Calpain-like protein 1.1 (TB927.1.2100) in Trypanosoma brucei

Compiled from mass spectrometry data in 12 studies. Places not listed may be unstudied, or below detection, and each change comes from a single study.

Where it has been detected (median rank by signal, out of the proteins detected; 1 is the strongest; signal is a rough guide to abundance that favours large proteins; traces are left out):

- cultured cells [rank 190 of 3500 (7 studies, 73 to 410)]
- bloodstream-form parasites (Trypanosoma brucei brucei with Mus musculus) [rank 230 of 5300 (1 study)]
- bloodstream form [rank 230 of 3900 (1 study)]

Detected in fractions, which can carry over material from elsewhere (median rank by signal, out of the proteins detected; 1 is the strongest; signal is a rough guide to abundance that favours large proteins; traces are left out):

- procyclic form cells, glycosomes [rank 160 of 1100 (1 study)]
- cultured cells, mitochondria-enriched fraction [rank 370 of 3000 (2 studies, 330 to 400)]